## FlbD (Flagellar protein FlbD) in Clostridioides difficile [Q18CZ3]

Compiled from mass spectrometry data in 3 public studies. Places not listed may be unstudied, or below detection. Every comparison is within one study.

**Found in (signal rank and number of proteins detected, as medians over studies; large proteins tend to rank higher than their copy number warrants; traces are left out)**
* cultured cells	rank 350 of 1600 (3 studies, 310 to 360)
* cultured cells (Clostridioides difficile with Agathobacter rectalis)	rank 540 of 1700 (1 study)

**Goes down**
* co-culture with Agathobacter rectalis vs mono-culture [Clostridioides difficile 630 grown anaerobically in mGAM medium]: 1.8× (n=4)